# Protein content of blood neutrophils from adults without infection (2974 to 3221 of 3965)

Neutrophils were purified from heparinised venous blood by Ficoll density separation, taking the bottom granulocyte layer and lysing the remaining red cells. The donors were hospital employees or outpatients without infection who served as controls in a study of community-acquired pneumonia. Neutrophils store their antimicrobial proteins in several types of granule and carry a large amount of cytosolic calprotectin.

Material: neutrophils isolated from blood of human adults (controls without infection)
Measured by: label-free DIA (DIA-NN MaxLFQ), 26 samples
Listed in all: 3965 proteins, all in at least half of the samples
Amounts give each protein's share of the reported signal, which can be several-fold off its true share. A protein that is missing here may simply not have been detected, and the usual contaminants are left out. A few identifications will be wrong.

PIK3C3, Phosphatidylinositol 3-kinase catalytic subunit type 3	9.9 ppm, found in 25 of 26
MYG1, MYG1 exonuclease	9.9 ppm
PFKP, ATP-dependent 6-phosphofructokinase, platelet type	9.8 ppm, found in 25 of 26
RBM15, RNA-binding protein 15	9.8 ppm
KIF13B, Kinesin-like protein KIF13B	9.8 ppm
VPS41, Vacuolar protein sorting-associated protein 41 homolog	9.8 ppm
POLR2I, DNA-directed RNA polymerase II subunit RPB9	9.7 ppm, found in 20 of 26
RABGGTB, Geranylgeranyl transferase type-2 subunit beta	9.7 ppm, found in 24 of 26
MTREX, Exosome RNA helicase MTR4	9.7 ppm
TRPV2, Transient receptor potential cation channel subfamily V member 2	9.7 ppm, found in 20 of 26
SIPA1L1, Signal-induced proliferation-associated 1-like protein 1	9.7 ppm, found in 21 of 26
ACOT8, Acyl-coenzyme A thioesterase 8	9.7 ppm
BIRC6, Dual E2 ubiquitin-conjugating enzyme/E3 ubiquitin-protein ligase BIRC6	9.6 ppm, found in 23 of 26
GLUL, Glutamine synthetase	9.6 ppm
UBE2H, Ubiquitin-conjugating enzyme E2 H	9.6 ppm
SEMA4B, Semaphorin-4B	9.6 ppm, found in 24 of 26
MTMR6, Phosphatidylinositol-3,5-bisphosphate 3-phosphatase MTMR6	9.6 ppm
KYAT3, Kynurenine--oxoglutarate transaminase 3	9.6 ppm, found in 23 of 26
BABAM1, BRISC and BRCA1-A complex member 1	9.6 ppm, found in 25 of 26
TMCC3, Transmembrane and coiled-coil domain protein 3	9.6 ppm
CHID1, Chitinase domain-containing protein 1	9.6 ppm, found in 25 of 26
MZT2B, Mitotic-spindle organizing protein 2B	9.6 ppm, found in 23 of 26
EDC4, Enhancer of mRNA-decapping protein 4	9.6 ppm
MYO1E, Unconventional myosin-Ie	9.6 ppm, found in 24 of 26
MSRB3, Methionine-R-sulfoxide reductase B3	9.5 ppm, found in 17 of 26
RAB3GAP1, Rab3 GTPase-activating protein catalytic subunit	9.5 ppm
DHRS7B, Dehydrogenase/reductase SDR family member 7B	9.5 ppm, found in 25 of 26
ALG1, Chitobiosyldiphosphodolichol beta-mannosyltransferase	9.5 ppm, found in 21 of 26
TRAPPC10, Trafficking protein particle complex subunit 10	9.5 ppm, found in 23 of 26
ARFGAP1, ADP-ribosylation factor GTPase-activating protein 1	9.5 ppm, found in 25 of 26
NT5DC1, 5'-nucleotidase domain-containing protein 1	9.5 ppm
GC, Vitamin D-binding protein	9.5 ppm, found in 23 of 26
VSTM1, V-set and transmembrane domain-containing protein 1	9.5 ppm, found in 19 of 26
NELFCD, Negative elongation factor C/D	9.5 ppm
RPS27, Small ribosomal subunit protein eS27	9.5 ppm, found in 23 of 26
CD300LF, CMRF35-like molecule 1	9.5 ppm, found in 25 of 26
NCAPH, Condensin complex subunit 2	9.4 ppm, found in 16 of 26
MAP1LC3B2/MAP1LC3B, Microtubule-associated protein 1 light chain 3 beta 2	9.4 ppm, found in 18 of 26
SEC24A, Protein transport protein Sec24A	9.4 ppm
WBP11, WW domain-binding protein 11	9.4 ppm
PNPLA6, Patatin-like phospholipase domain-containing protein 6	9.4 ppm
MTMR1, Phosphatidylinositol-3-phosphate phosphatase MTMR1	9.4 ppm
ITIH4, Inter-alpha-trypsin inhibitor heavy chain H4	9.4 ppm
SHC1, SHC-transforming protein 1	9.4 ppm
TAPT1, Transmembrane anterior posterior transformation protein 1 homolog	9.4 ppm
CENPC, Centromere protein C	9.4 ppm, found in 25 of 26
CAMK1, Calcium/calmodulin-dependent protein kinase type 1	9.3 ppm, found in 24 of 26
LMTK2, Serine/threonine-protein kinase LMTK2	9.3 ppm
CCNDBP1, Cyclin-D1-binding protein 1	9.3 ppm
SHKBP1, SH3KBP1-binding protein 1	9.3 ppm, found in 23 of 26
NDUFS8, NADH dehydrogenase [ubiquinone] iron-sulfur protein 8, mitochondrial	9.3 ppm, found in 21 of 26
PLCD1, 1-phosphatidylinositol 4,5-bisphosphate phosphodiesterase delta-1	9.3 ppm, found in 25 of 26
TNFRSF1B, Tumor necrosis factor receptor superfamily member 1B	9.3 ppm, found in 24 of 26
DDX50/DDX21, ATP-dependent RNA helicase DDX50	9.3 ppm
TCOF1, Treacle protein	9.3 ppm, found in 22 of 26
RBKS, Ribokinase	9.2 ppm, found in 22 of 26
RBMS1, RNA-binding motif, single-stranded-interacting protein 1	9.2 ppm, found in 24 of 26
DDX21, Nucleolar RNA helicase 2	9.2 ppm
BCAM, Basal cell adhesion molecule	9.2 ppm, found in 18 of 26
SCRN2, Secernin-2	9.2 ppm
OGT, UDP-N-acetylglucosamine--peptide N-acetylglucosaminyltransferase 110 kDa subunit	9.2 ppm
FXR1, RNA-binding protein FXR1	9.2 ppm, found in 25 of 26
ERMP1, Endoplasmic reticulum metallopeptidase 1	9.2 ppm
GAS7, Growth arrest-specific protein 7	9.2 ppm
SHPK, Sedoheptulokinase	9.1 ppm, found in 25 of 26
ATAD3B/ATAD3A, ATPase family AAA domain-containing protein 3B	9.1 ppm, found in 25 of 26
CTDP1, RNA polymerase II subunit A C-terminal domain phosphatase	9.1 ppm, found in 25 of 26
SAMD9, Sterile alpha motif domain-containing protein 9	9.1 ppm
ZFAND1, AN1-type zinc finger protein 1	9.1 ppm, found in 23 of 26
CPSF2, Cleavage and polyadenylation specificity factor subunit 2	9.1 ppm
DOK2, Docking protein 2	9.1 ppm, found in 25 of 26
GNL1, Guanine nucleotide-binding protein-like 1	9.1 ppm, found in 24 of 26
WDR18, WD repeat-containing protein 18	9.1 ppm, found in 23 of 26
CCDC124, Coiled-coil domain-containing protein 124	9.1 ppm
APOB, Apolipoprotein B-100	9.1 ppm, found in 22 of 26
TNPO2, Transportin-2	9.1 ppm, found in 25 of 26
TBC1D23, TBC1 domain family member 23	9 ppm, found in 20 of 26
STRN4, Striatin-4	9 ppm, found in 25 of 26
NGLY1, Peptide-N(4)-(N-acetyl-beta-glucosaminyl)asparagine amidase	9 ppm
ILVBL, 2-hydroxyacyl-CoA lyase 2	9 ppm, found in 25 of 26
NDUFS6, NADH dehydrogenase [ubiquinone] iron-sulfur protein 6, mitochondrial	9 ppm
LSM14A, Protein LSM14 homolog A	9 ppm, found in 20 of 26
LEMD3, Inner nuclear membrane protein Man1	9 ppm, found in 25 of 26
NCBP2, Nuclear cap-binding protein subunit 2	9 ppm, found in 23 of 26
BOD1L1, Biorientation of chromosomes in cell division protein 1-like 1	9 ppm
SOWAHD, Ankyrin repeat domain-containing protein SOWAHD	9 ppm
EVL, Ena/VASP-like protein	9 ppm, found in 25 of 26
TLE3, Transducin-like enhancer protein 3	9 ppm
HNRNPLL, Heterogeneous nuclear ribonucleoprotein L-like	8.9 ppm
NUDT16L1, Tudor-interacting repair regulator protein	8.9 ppm, found in 25 of 26
FKBP4, Peptidyl-prolyl cis-trans isomerase FKBP4	8.9 ppm
MAP3K2, Mitogen-activated protein kinase kinase kinase 2	8.9 ppm, found in 25 of 26
CNOT2, CCR4-NOT transcription complex subunit 2	8.9 ppm, found in 25 of 26
ITGA6, Integrin alpha-6	8.9 ppm, found in 24 of 26
HIBADH, 3-hydroxyisobutyrate dehydrogenase, mitochondrial	8.9 ppm
PIP4P1, Type 1 phosphatidylinositol 4,5-bisphosphate 4-phosphatase	8.9 ppm, found in 23 of 26
EXOSC4, Exosome complex component RRP41	8.9 ppm
PCIF1, mRNA (2'-O-methyladenosine-N(6)-)-methyltransferase	8.9 ppm, found in 23 of 26
PDXDC1, Pyridoxal-dependent decarboxylase domain-containing protein 1	8.9 ppm
JPT2, Jupiter microtubule associated homolog 2	8.9 ppm, found in 25 of 26
IDH3A, Isocitrate dehydrogenase [NAD] subunit alpha, mitochondrial	8.9 ppm, found in 25 of 26
CAMK1D, Calcium/calmodulin-dependent protein kinase type 1D	8.9 ppm, found in 25 of 26
IL18R1, Interleukin-18 receptor 1	8.8 ppm, found in 23 of 26
MTARC1, Mitochondrial amidoxime-reducing component 1	8.8 ppm, found in 21 of 26
EP300/CREBBP, Histone acetyltransferase p300	8.8 ppm, found in 25 of 26
PPWD1, Peptidylprolyl isomerase domain and WD repeat-containing protein 1	8.8 ppm, found in 25 of 26
RFC5, Replication factor C subunit 5	8.8 ppm, found in 23 of 26
HIBCH, 3-hydroxyisobutyryl-CoA hydrolase, mitochondrial	8.8 ppm
HIF1AN, Hypoxia-inducible factor 1-alpha inhibitor	8.8 ppm, found in 23 of 26
C1orf162, Transmembrane protein C1orf162	8.7 ppm, found in 24 of 26
ASPSCR1, Tether containing UBX domain for GLUT4	8.7 ppm
TRIM26, Tripartite motif-containing protein 26	8.7 ppm, found in 25 of 26
CLEC4E, C-type lectin domain family 4 member E	8.7 ppm, found in 25 of 26
TRIM4, E3 ubiquitin-protein ligase TRIM4	8.7 ppm, found in 25 of 26
MAD1L1, Mitotic spindle assembly checkpoint protein MAD1	8.7 ppm
NEDD4, E3 ubiquitin-protein ligase NEDD4	8.7 ppm, found in 25 of 26
KGD4, Alpha-ketoglutarate dehydrogenase component 4	8.7 ppm, found in 20 of 26
SYMPK, Symplekin	8.7 ppm, found in 25 of 26
USE1, Vesicle transport protein USE1	8.7 ppm, found in 24 of 26
TERF2, Telomeric repeat-binding factor 2	8.6 ppm
PARP16, Protein mono-ADP-ribosyltransferase PARP16	8.6 ppm, found in 24 of 26
GPAA1, GPI-anchor transamidase component GPAA1	8.6 ppm, found in 24 of 26
PRPF3, U4/U6 small nuclear ribonucleoprotein Prp3	8.6 ppm
SCYL1, N-terminal kinase-like protein	8.6 ppm
PAPOLA, Poly(A) polymerase alpha	8.6 ppm, found in 23 of 26
DAPP1, Dual adapter for phosphotyrosine and 3-phosphotyrosine and 3-phosphoinositide	8.6 ppm, found in 17 of 26
HBS1L, HBS1-like protein	8.6 ppm
RTF2, Replication termination factor 2	8.6 ppm
LSM14B, Protein LSM14 homolog B	8.6 ppm, found in 25 of 26
ARFGAP3, ADP-ribosylation factor GTPase-activating protein 3	8.5 ppm, found in 25 of 26
RBM10, RNA-binding protein 10	8.5 ppm
PRPF4, U4/U6 small nuclear ribonucleoprotein Prp4	8.5 ppm
LACTB2, Endoribonuclease LACTB2	8.5 ppm
PPP1R8, Nuclear inhibitor of protein phosphatase 1	8.5 ppm
ABCB10, ATP-binding cassette sub-family B member 10, mitochondrial	8.5 ppm, found in 24 of 26
SMPD4, Sphingomyelin phosphodiesterase 4	8.4 ppm
FBXO4, F-box only protein 4	8.4 ppm, found in 23 of 26
ACOT11, Acyl-coenzyme A thioesterase 11	8.4 ppm, found in 23 of 26
GK, Glycerol kinase	8.4 ppm, found in 25 of 26
SBDS, Ribosome maturation protein SBDS	8.4 ppm, found in 20 of 26
CFDP1, Craniofacial development protein 1	8.4 ppm, found in 18 of 26
STX5, Syntaxin-5	8.4 ppm
ANKRD28/ANKRD44, Serine/threonine-protein phosphatase 6 regulatory ankyrin repeat subunit A	8.4 ppm, found in 23 of 26
SAMM50, Sorting and assembly machinery component 50 homolog	8.4 ppm, found in 23 of 26
PSPH, Phosphoserine phosphatase	8.4 ppm, found in 24 of 26
ATP6V1F, V-type proton ATPase subunit F	8.4 ppm, found in 23 of 26
SUPT4H1, Transcription elongation factor SPT4	8.4 ppm, found in 23 of 26
PIN4, Peptidyl-prolyl cis-trans isomerase NIMA-interacting 4	8.4 ppm
ACP2, Lysosomal acid phosphatase	8.4 ppm
MTOR, Serine/threonine-protein kinase mTOR	8.3 ppm
TMED8, Protein TMED8	8.3 ppm, found in 25 of 26
GON7, EKC/KEOPS complex subunit GON7	8.3 ppm, found in 24 of 26
TMUB1, Transmembrane and ubiquitin-like domain-containing protein 1	8.3 ppm, found in 20 of 26
PPCDC, Phosphopantothenoylcysteine decarboxylase	8.3 ppm
GDE1, Glycerophosphodiester phosphodiesterase 1	8.3 ppm, found in 17 of 26
LETM1, Mitochondrial proton/calcium exchanger protein	8.3 ppm
POLR2C, DNA-directed RNA polymerase II subunit RPB3	8.2 ppm
RFC4, Replication factor C subunit 4	8.2 ppm
ARAP3, Arf-GAP with Rho-GAP domain, ANK repeat and PH domain-containing protein 3	8.2 ppm, found in 23 of 26
SLC27A3, Long-chain fatty acid transport protein 3	8.2 ppm, found in 25 of 26
LPIN2, Phosphatidate phosphatase LPIN2	8.2 ppm
MMRN1, Multimerin-1	8.2 ppm, found in 20 of 26
SPTLC2, Serine palmitoyltransferase 2	8.2 ppm
UGCG, Ceramide glucosyltransferase	8.2 ppm, found in 22 of 26
TMEM192, Transmembrane protein 192	8.2 ppm, found in 24 of 26
GTF2A1, Transcription initiation factor IIA subunit 1	8.1 ppm, found in 22 of 26
ATE1, Arginyl-tRNA--protein transferase 1	8.1 ppm, found in 24 of 26
CC2D1B, Coiled-coil and C2 domain-containing protein 1B	8.1 ppm
ARAF, Serine/threonine-protein kinase A-Raf	8.1 ppm
DYRK1A, Dual specificity tyrosine-phosphorylation-regulated kinase 1A	8.1 ppm, found in 23 of 26
MVK, Mevalonate kinase	8.1 ppm, found in 25 of 26
PLEKHG3, Pleckstrin homology domain-containing family G member 3	8.1 ppm, found in 20 of 26
WDR33, pre-mRNA 3' end processing protein WDR33	8.1 ppm, found in 23 of 26
SLAIN2, SLAIN motif-containing protein 2	8.1 ppm, found in 25 of 26
SPAG9, C-Jun-amino-terminal kinase-interacting protein 4	8.1 ppm
PRP4K, Serine/threonine-protein kinase PRP4 homolog	8 ppm
PI4KA, Phosphatidylinositol 4-kinase alpha	8 ppm, found in 24 of 26
DIS3, Exosome complex exonuclease RRP44	8 ppm
FUCA2, Plasma alpha-L-fucosidase	8 ppm, found in 22 of 26
WAPL, Wings apart-like protein homolog	8 ppm
RFC2, Replication factor C subunit 2	8 ppm
MAP7D1, MAP7 domain-containing protein 1	8 ppm, found in 21 of 26
GIGYF2, GRB10-interacting GYF protein 2	8 ppm, found in 15 of 26
EIF4G3, Eukaryotic translation initiation factor 4 gamma 3	8 ppm
PELO, Protein pelota homolog	8 ppm, found in 22 of 26
SELENOO, Protein adenylyltransferase SelO, mitochondrial	8 ppm
COMMD6, COMM domain-containing protein 6	8 ppm, found in 25 of 26
HSPH1, Heat shock protein 105 kDa	8 ppm
RGS3, Regulator of G-protein signaling 3	7.9 ppm, found in 25 of 26
AKT2, RAC-beta serine/threonine-protein kinase	7.9 ppm, found in 20 of 26
STUB1, E3 ubiquitin-protein ligase CHIP	7.9 ppm, found in 24 of 26
CPSF1, Cleavage and polyadenylation specificity factor subunit 1	7.9 ppm
LIMK2, LIM domain kinase 2	7.9 ppm, found in 20 of 26
CDKN2D, Cyclin-dependent kinase 4 inhibitor D	7.8 ppm, found in 25 of 26
PRUNE1, Exopolyphosphatase PRUNE1	7.8 ppm
RGL2, Ral guanine nucleotide dissociation stimulator-like 2	7.8 ppm, found in 24 of 26
CNOT9, CCR4-NOT transcription complex subunit 9	7.8 ppm, found in 24 of 26
FSCN1, Fascin	7.7 ppm, found in 25 of 26
EBNA1BP2, Probable rRNA-processing protein EBP2	7.7 ppm, found in 25 of 26
CC2D1A, Coiled-coil and C2 domain-containing protein 1A	7.7 ppm
EIF2A, Eukaryotic translation initiation factor 2A	7.7 ppm
TRAP1, Heat shock protein 75 kDa, mitochondrial	7.7 ppm, found in 18 of 26
BST2, Bone marrow stromal antigen 2	7.7 ppm, found in 20 of 26
GHITM, Growth hormone-inducible transmembrane protein	7.7 ppm, found in 22 of 26
MTX2, Metaxin-2	7.7 ppm, found in 24 of 26
MTMR14, Phosphatidylinositol-3,5-bisphosphate 3-phosphatase MTMR14	7.7 ppm, found in 25 of 26
IDI1, Isopentenyl-diphosphate Delta-isomerase 1	7.7 ppm, found in 25 of 26
RBM17, Splicing factor 45	7.7 ppm, found in 19 of 26
FCHSD1, F-BAR and double SH3 domains protein 1	7.7 ppm, found in 24 of 26
SNW1, SNW domain-containing protein 1	7.7 ppm, found in 24 of 26
FCHO2, F-BAR domain only protein 2	7.7 ppm, found in 24 of 26
NEDD1, Protein NEDD1	7.7 ppm, found in 25 of 26
FAS, Tumor necrosis factor receptor superfamily member 6	7.7 ppm
GCDH, Glutaryl-CoA dehydrogenase, mitochondrial	7.7 ppm
PIK3CB, Phosphatidylinositol 4,5-bisphosphate 3-kinase catalytic subunit beta isoform	7.6 ppm
TFCP2, Alpha-globin transcription factor CP2	7.6 ppm
PUDP, Pseudouridine-5'-phosphatase	7.6 ppm, found in 20 of 26
PNPLA2, Patatin-like phospholipase domain-containing protein 2	7.6 ppm, found in 23 of 26
EPDR1, Mammalian ependymin-related protein 1	7.6 ppm, found in 19 of 26
SERPING1, Plasma protease C1 inhibitor	7.6 ppm, found in 24 of 26
EIF4E3, Eukaryotic translation initiation factor 4E type 3	7.6 ppm
LACTB, Serine beta-lactamase-like protein LACTB, mitochondrial	7.6 ppm
WDR26, WD repeat-containing protein 26	7.6 ppm, found in 21 of 26
MON1B, Vacuolar fusion protein MON1 homolog B	7.6 ppm, found in 20 of 26
GALNT1, Polypeptide N-acetylgalactosaminyltransferase 1	7.5 ppm, found in 24 of 26
GMPR, GMP reductase 1	7.5 ppm, found in 19 of 26
ICAM1, Intercellular adhesion molecule 1	7.5 ppm, found in 23 of 26
TUT7, Terminal uridylyltransferase 7	7.5 ppm, found in 24 of 26
RABGEF1, Rab5 GDP/GTP exchange factor	7.5 ppm
LZTFL1, Leucine zipper transcription factor-like protein 1	7.5 ppm
ARID1A, AT-rich interactive domain-containing protein 1A	7.5 ppm, found in 24 of 26
SELENOT, Thioredoxin reductase-like selenoprotein T	7.5 ppm, found in 19 of 26
NUDT1, Oxidized purine nucleoside triphosphate hydrolase	7.5 ppm
CYB5B, Cytochrome b5 type B	7.5 ppm, found in 23 of 26
RNF114, E3 ubiquitin-protein ligase RNF114	7.5 ppm, found in 22 of 26
FAU, Ubiquitin-like FUBI-ribosomal protein eS30 fusion protein	7.5 ppm, found in 22 of 26
BAG5, BAG family molecular chaperone regulator 5	7.5 ppm, found in 24 of 26
FNTB, Protein farnesyltransferase subunit beta	7.4 ppm, found in 21 of 26
SLC25A40, Mitochondrial glutathione transporter SLC25A40	7.4 ppm, found in 24 of 26
PUS1, Pseudouridylate synthase 1 homolog	7.4 ppm
THTPA, Thiamine-triphosphatase	7.4 ppm, found in 23 of 26
DTNBP1, Dysbindin	7.4 ppm, found in 25 of 26
FCSK, L-fucose kinase	7.4 ppm, found in 21 of 26
SCLY, Selenocysteine lyase	7.4 ppm
MGMT, Methylated-DNA--protein-cysteine methyltransferase	7.4 ppm, found in 21 of 26
TTC38, Tetratricopeptide repeat protein 38	7.4 ppm, found in 25 of 26
PELP1, Proline-, glutamic acid- and leucine-rich protein 1	7.4 ppm, found in 23 of 26
PLA2G4A, Cytosolic phospholipase A2	7.4 ppm